Trypanosoma cruzi C4B63_38g168, Adenylosuccinate lyase

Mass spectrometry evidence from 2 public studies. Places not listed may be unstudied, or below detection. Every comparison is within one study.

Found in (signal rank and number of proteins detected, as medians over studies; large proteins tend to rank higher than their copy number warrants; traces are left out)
- cultured cells	#610 of 3200 (1 study)
- trypomastigotes	#580 of 2300 (1 study)
- cultured cells (Trypanosoma cruzi with Rattus norvegicus)	#970 of 3100 (1 study)